**Homo sapiens Potassium channel subfamily K member 6 (KCNK6) [Q9Y257]**

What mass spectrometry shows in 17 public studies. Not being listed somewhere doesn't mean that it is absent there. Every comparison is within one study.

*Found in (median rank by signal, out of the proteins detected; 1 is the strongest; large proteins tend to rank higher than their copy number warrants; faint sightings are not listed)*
* iPSC-derived macrophages | rank 3300 of 9100 (1 study)
* liver sinusoidal endothelial cells | rank 3700 of 6800 (1 study)
* skin organoid epidermis | rank 3900 of 7100 (1 study)
* organotypic epidermis | rank 3900 of 6700 (1 study)
* hepatic stellate cells | rank 3900 of 6400 (1 study)
* N/TERT-1 keratinocytes | rank 4100 of 6900 (1 study)
* MEG-01 cells | rank 4500 of 7300 (2 studies)

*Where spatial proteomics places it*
* nucleus (UniProt gives late endosome membrane and lysosome) | NCI-H727 cells

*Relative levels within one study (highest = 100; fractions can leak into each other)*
* TALL-104 cells 100, COG-LL-355h cells 98, CCRF-HSB-2 cells 82, COG-LL-317 cells 78, down to SUP-B15 cells 12

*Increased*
* normal human epidermal keratinocytes cultured from neonatal foreskin | Q-VD-OPh vs DMSO vehicle | 3.5× (n=3)
* human HT-29 colorectal adenocarcinoma cells | CAVIN1 knockdown vs non-targeting control siRNA | 1.6× (n=6)
* human IMR90 lung fibroblasts | replicative senescence vs proliferative | 3.3× (n=4)
* human IMR90 lung fibroblasts | replicative senescence vs proliferative, both treated with 8 uM Bortezomib for 4 h | 1.9× (n=4)
* human induced pluripotent stem cells differentiated into keratinocytes in culture | day 17 of differentiation vs day 0 | 2.1× (n=5)
* human Ff-I01 iPSCs differentiated into hepatocyte-like cells in 2D culture | day 21 of differentiation vs day 0 iPSCs | 2.3× (n=3)
* in vitro differentiated human SGBS adipocytes | 10 µM TBBPA vs DMSO (8 days) | 2.1× (n=4)

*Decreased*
* human induced pluripotent stem cells 201B7 vs human dermal fibroblasts HDF1388 in culture | iPSC 201B7 vs parental dermal fibroblasts | 2.8× (n=3)
* immortalized human KM155C25 skeletal muscle satellite cells | differentiation day 2 (48 h) vs proliferating myoblasts (day -1) | 1.3× (n=3)
* immortalized human KM155C25 skeletal muscle satellite cells | differentiation day 3 (72 h) vs proliferating myoblasts (day -1) | 1.3× (n=3)
* immortalized human KM155C25 skeletal muscle satellite cells | differentiation day 4 (96 h) vs proliferating myoblasts (day -1) | 1.3× (n=3)

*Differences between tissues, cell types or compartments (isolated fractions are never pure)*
* Homo sapiens | hepatic stellate cells vs hepatocytes | quantified only in Stellate cells (n=3)